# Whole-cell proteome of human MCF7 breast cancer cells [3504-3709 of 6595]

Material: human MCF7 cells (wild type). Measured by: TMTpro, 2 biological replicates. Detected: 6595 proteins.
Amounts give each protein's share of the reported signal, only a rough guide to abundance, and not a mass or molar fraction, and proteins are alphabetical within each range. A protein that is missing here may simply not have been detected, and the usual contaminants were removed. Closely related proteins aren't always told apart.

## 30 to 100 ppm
• AP2-associated protein kinase 1 (AAK1)
• Alpha/beta hydrolase domain-containing protein 17A (ABHD17A)
• Beta-actin-like protein 2 (ACTBL2)
• Adenylosuccinate synthetase isozyme 1 (ADSS1)
• A-kinase anchor protein 11 (AKAP11)
• Alsin (ALS2)
• AP-3 complex subunit sigma-2 (AP3S2)
• Amyloid beta precursor protein binding family B member 2 (APBB2)
• Amyloid protein-binding protein 2 (APPBP2)
• Serine/threonine-protein kinase A-Raf (ARAF)
• ADP-ribosylation factor-related protein 1 (ARFRP1)
• AT-rich interactive domain-containing protein 4A (ARID4A)
• AT-rich interactive domain-containing protein 4B (ARID4B)
• Arf-GAP with SH3 domain, ANK repeat and PH domain-containing protein 2 (ASAP2)
• Activating signal cointegrator 1 complex subunit 1 (ASCC1)
• Autophagy-related protein 2 homolog A (ATG2A)
• Autophagy protein 5 (ATG5)
• Plasma membrane calcium-transporting ATPase 4 (ATP2B4)
• V-type proton ATPase subunit S1 (ATP6AP1)
• V-type proton ATPase subunit D (ATP6V1D)
• HMG box transcription factor BBX (BBX)
• Breakpoint cluster region protein (BCR)
• Polycomb complex protein BMI-1 (BMI1)
• Bromodomain-containing protein 8 (BRD8)
• UPF0235 protein C15orf40 (C15orf40)
• Leydig cell tumor 10 kDa protein homolog (C19orf53)
• Carbonic anhydrase-related protein (CA8)
• Cell adhesion molecule 1 (CADM1)
• Cyclin-A2 (CCNA2)
• CD59 glycoprotein (CD59)
• CDP-diacylglycerol--inositol 3-phosphatidyltransferase (CDIPT)
• Threonylcarbamoyladenosine tRNA methylthiotransferase (CDKAL1)
• Centrosomal protein of 170 kDa (CEP170)
• Centrosomal protein 43 (CEP43)
• Ceramide synthase 2 (CERS2)
• Chromodomain-helicase-DNA-binding protein 8 (CHD8)
• Serine/threonine-protein kinase Chk2 (CHEK2)
• Cytoskeleton-associated protein 2 (CKAP2)
• Claudin-3 (CLDN3)
• Methylosome subunit pICln (CLNS1A)
• Conserved oligomeric Golgi complex subunit 8 (COG8)
• Copine-1 (CPNE1)
• CREB-binding protein (CREBBP)
• Carboxy-terminal domain RNA polymerase II polypeptide A small phosphatase 1 (CTDSP1)
• Spliceosome-associated protein CWC15 homolog (CWC15)
• Pre-mRNA-splicing factor CWC22 homolog (CWC22)
• Cytoplasmic FMR1-interacting protein 2 (CYFIP2)
• DDB1- and CUL4-associated factor 8 (DCAF8)
• DCN1-like protein 5 (DCUN1D5)
• Probable ATP-dependent RNA helicase DDX28 (DDX28)
• Derlin-1 (DERL1)
• Protein diaphanous homolog 3 (DIAPH3)
• Endoribonuclease Dicer (DICER1)
• Dynamin-1 (DNM1)
• Diphthine--ammonia ligase (DPH6)
• Denticleless protein homolog (DTL)
• Protein ECT2 (ECT2)
• EEIG family member 2 (EEIG2)
• Peroxisomal bifunctional enzyme (EHHADH)
• ER membrane protein complex subunit 4 (EMC4)
• EPM2A-interacting protein 1 (EPM2AIP1)
• Exosome complex component CSL4 (EXOSC1)
• Serine protease FAM111B (FAM111B)
• Fructose-1,6-bisphosphatase isozyme 2 (FBP2)
• F-box only protein 22 (FBXO22)
• F-box only protein 7 (FBXO7)
• Fibronectin type-III domain-containing protein 3A (FNDC3A)
• Gamma-aminobutyric acid receptor-associated protein-like 2 (GABARAPL2)
• Trans-acting T-cell-specific transcription factor GATA-3 (GATA3)
• Ganglioside-induced differentiation-associated protein 2 (GDAP2)
• DNA replication complex GINS protein SLD5 (GINS4)
• Guanine nucleotide-binding protein G(i) subunit alpha-3 (GNAI3)
• Guanine nucleotide-binding protein G(I)/G(S)/G(T) subunit beta-1 (GNB1)
• Golgi SNAP receptor complex member 1 (GOSR1)
• Golgi SNAP receptor complex member 2 (GOSR2)
• Glycerol-3-phosphate acyltransferase 4 (GPAT4)
• Protein GPR107 (GPR107)
• G-protein-signaling modulator 2 (GPSM2)
• Holocytochrome c-type synthase (HCCS)
• Huntingtin-interacting protein 1 (HIP1)
• Intraflagellar transport protein 56 (IFT56)
• Intraflagellar transport protein 74 homolog (IFT74)
• Immunoglobulin-binding protein 1 (IGBP1)
• Inhibitor of nuclear factor kappa-B kinase-interacting protein (IKBIP)
• Inhibitor of nuclear factor kappa-B kinase subunit beta (IKBKB)
• NF-kappa-B essential modulator (IKBKG)
• Integrator complex subunit 14 (INTS14)
• KN motif and ankyrin repeat domain-containing protein 2 (KANK2)
• BTB/POZ domain-containing adapter for CUL3-mediated RhoA degradation protein 3 (KCTD10)
• Kinesin-like protein KIF13B (KIF13B)
• Histone-lysine N-methyltransferase 2D (KMT2D)
• Lysosome-associated membrane glycoprotein 1 (LAMP1)
• LEM domain-containing protein 2 (LEMD2)
• U6 snRNA-associated Sm-like protein LSm6 (LSM6)
• Leucine zipper protein 1 (LUZP1)
• LysM and putative peptidoglycan-binding domain-containing protein 2 (LYSMD2)
• Macoilin (MACO1)
• Membrane-associated guanylate kinase, WW and PDZ domain-containing protein 3 (MAGI3)
• Endoplasmic reticulum mannosyl-oligosaccharide 1,2-alpha-mannosidase (MAN1B1)
• Ensconsin (MAP7)
• Mitogen-activated protein kinase 8 (MAPK8)
• Methyl-CpG-binding protein 2 (MECP2)
• Mediator of RNA polymerase II transcription subunit 1 (MED1)
• Mediator of RNA polymerase II transcription subunit 13-like (MED13L)
• Menin (MEN1)
• Molybdate-anion transporter (MFSD5)
• Alpha-1,6-mannosyl-glycoprotein 2-beta-N-acetylglucosaminyltransferase (MGAT2)
• Migration and invasion enhancer 1 (MIEN1)
• MAGUK p55 subfamily member 7 (MPP7)
• Mitochondrial inner membrane protein Mpv17 (MPV17)
• rRNA methyltransferase 3, mitochondrial (MRM3)
• Small ribosomal subunit protein uS12m (MRPS12)
• MutS protein homolog 4 (MSH4)
• Mitochondrial peptide methionine sulfoxide reductase (MSRA)
• 5-formyltetrahydrofolate cyclo-ligase (MTHFS)
• Microtubule-associated tumor suppressor 1 (MTUS1)
• Multivesicular body subunit 12A (MVB12A)
• Arylamine N-acetyltransferase 1 (NAT1)
• Neurobeachin-like protein 2 (NBEAL2)
• Nuclear receptor coactivator 7 (NCOA7)
• Nucleoporin NDC1 (NDC1)
• Arginine-hydroxylase NDUFAF5, mitochondrial (NDUFAF5)
• NADH dehydrogenase [ubiquinone] iron-sulfur protein 4, mitochondrial (NDUFS4)
• NADH dehydrogenase [ubiquinone] iron-sulfur protein 6, mitochondrial (NDUFS6)
• NADH dehydrogenase [ubiquinone] iron-sulfur protein 8, mitochondrial (NDUFS8)
• NFU1 iron-sulfur cluster scaffold homolog, mitochondrial (NFU1)
• 60S ribosome subunit biogenesis protein NIP7 homolog (NIP7)
• Histone-lysine N-methyltransferase NSD3 (NSD3)
• Non-structural maintenance of chromosomes element 4 homolog A (NSMCE4A)
• Oxidized purine nucleoside triphosphate hydrolase (NUDT1)
• Oxysterol-binding protein-related protein 11 (OSBPL11)
• Deubiquitinase OTUD6B (OTUD6B)
• Proteasomal ATPase-associated factor 1 (PAAF1)
• Protein kinase C and casein kinase substrate in neurons protein 1 (PACSIN1)
• Propionyl-CoA carboxylase beta chain, mitochondrial (PCCB)
• Protein-L-isoaspartate O-methyltransferase domain-containing protein 2 (PCMTD2)
• Prenylcysteine oxidase 1-like (PCYOX1L)
• Ethanolamine-phosphate cytidylyltransferase (PCYT2)
• Phosphorylase b kinase regulatory subunit alpha, skeletal muscle isoform (PHKA1)
• GPI-anchor transamidase (PIGK)
• PIH1 domain-containing protein 1 (PIH1D1)
• Type 1 phosphatidylinositol 4,5-bisphosphate 4-phosphatase (PIP4P1)
• Phosphatidylserine decarboxylase proenzyme, mitochondrial (PISD)
• 1-phosphatidylinositol 4,5-bisphosphate phosphodiesterase gamma-2 (PLCG2)
• Serine/threonine-protein kinase PLK1 (PLK1)
• Protein PML (PML)
• Protein POF1B (POF1B)
• DNA-directed RNA polymerase II subunit RPB9 (POLR2I)
• DNA-directed RNA polymerase III subunit RPC4 (POLR3D)
• DNA-directed RNA polymerase, mitochondrial (POLRMT)
• Protein phosphatase 1 regulatory subunit 14B (PPP1R14B)
• Serine/threonine-protein phosphatase 2A 56 kDa regulatory subunit gamma isoform (PPP2R5C)
• cAMP-dependent protein kinase catalytic subunit alpha (PRKACA)
• PSME3-interacting protein (PSME3IP1)
• N-acetyltaurine hydrolase (PTER)
• Parvalbumin alpha (PVALB)
• Ras-related protein Ral-A (RALA)
• Ras-specific guanine nucleotide-releasing factor RalGPS2 (RALGPS2)
• Ran-binding protein 3 (RANBP3)
• Rap guanine nucleotide exchange factor 6 (RAPGEF6)
• E3 ubiquitin-protein transferase RMND5A (RMND5A)
• 2-5A-dependent ribonuclease (RNASEL)
• Ribosome production factor 1 (RPF1)
• Mitochondrial mRNA pseudouridine synthase RPUSD3 (RPUSD3)
• RNA polymerase I-specific transcription initiation factor RRN3 (RRN3)
• Signal-induced proliferation-associated 1-like protein 1 (SIPA1L1)
• Mitochondrial carnitine/acylcarnitine carrier protein (SLC25A20)
• Zinc transporter ZIP10 (SLC39A10)
• Histone-lysine N-methyltransferase SMYD3 (SMYD3)
• Synaptosomal-associated protein 23 (SNAP23)
• U1 small nuclear ribonucleoprotein C (SNRPC)
• Sperm-associated antigen 5 (SPAG5)
• Cytospin-A (SPECC1L)
• Spatacsin (SPG11)
• Steroid receptor RNA activator 1 (SRA1)
• CMP-N-acetylneuraminate-beta-galactosamide-alpha-2,3-sialyltransferase 1 (ST3GAL1)
• STING ER exit protein (STEEP1)
• Sulfotransferase 1A4 (SULT1A4)
• Tyrosine-protein kinase SYK (SYK)
• Transforming acidic coiled-coil-containing protein 1 (TACC1)
• Transcriptional adapter 3 (TADA3)
• Transcription initiation factor TFIID subunit 4 (TAF4)
• Transmembrane emp24 domain-containing protein 3 (TMED3)
• Transmembrane protein 120A (TMEM120A)
• Mitochondrial import receptor subunit TOM5 homolog (TOMM5)
• Transformer-2 protein homolog beta (TRA2B)
• tRNA (guanine(10)-N(2))-methyltransferase TRMT11 (TRMT11)
• Transient receptor potential cation channel subfamily M member 7 (TRPM7)
• Dolichyl-diphosphooligosaccharide--protein glycosyltransferase subunit TUSC3 (TUSC3)
• Thioredoxin, mitochondrial (TXN2)
• Ubiquitin-like domain-containing CTD phosphatase 1 (UBLCP1)
• Ubiquitin carboxyl-terminal hydrolase 36 (USP36)
• USP6 N-terminal-like protein (USP6NL)
• rRNA-processing protein UTP23 homolog (UTP23)
• Vacuolar protein sorting-associated protein 28 homolog (VPS28)
• Vesicle transport through interaction with t-SNAREs homolog 1B (VTI1B)
• WW domain-binding protein 4 (WBP4)
• WD repeat and FYVE domain-containing protein 1 (WDFY1)
• Pre-mRNA-splicing regulator WTAP (WTAP)
• Threonylcarbamoyl-AMP synthase (YRDC)
• YTH domain-containing family protein 2 (YTHDF2)
• Zinc finger and BTB domain-containing protein 41 (ZBTB41)
• Zinc finger CCHC domain-containing protein 3 (ZCCHC3)
• Zinc finger protein 148 (ZNF148)
• Zinc finger protein 318 (ZNF318)
• Zinc finger SWIM domain-containing protein 8 (ZSWIM8)